# Plasma metabolites in epileptic dogs after three months on a medium chain triglyceride diet versus a long-chain placebo diet

Dogs with drug-resistant idiopathic epilepsy were randomly assigned to a diet rich in medium chain triglycerides or to an isocaloric placebo diet whose fat came from long chain triglycerides. The trial was double-blinded, and fasting plasma was sampled after three months. Medium-chain fatty acids enter mitochondria without depending on the carnitine shuttle as much as long-chain fats do, and they are rapidly oxidised and converted to ketones. The two groups are different dogs, which continued their usual antiepileptic medication.

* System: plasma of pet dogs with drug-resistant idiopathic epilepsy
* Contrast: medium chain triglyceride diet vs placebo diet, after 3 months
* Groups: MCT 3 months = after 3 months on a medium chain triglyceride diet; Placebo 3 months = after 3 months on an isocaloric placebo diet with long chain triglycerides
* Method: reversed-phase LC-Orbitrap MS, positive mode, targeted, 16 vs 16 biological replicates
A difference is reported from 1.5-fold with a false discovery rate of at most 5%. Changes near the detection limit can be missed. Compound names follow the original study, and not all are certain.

Of 72 compounds tested, 1 was higher and none lower in “MCT 3 months” than in “Placebo 3 months”.

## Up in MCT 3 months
* CAR 6:0 | 1.8x, 15/16 agree

Hexanoylcarnitine (CAR 6:0), a medium-chain acylcarnitine, differs between diets. It is higher in the medium chain triglyceride group, as expected when dietary six- to ten-carbon fatty acids are being oxidised.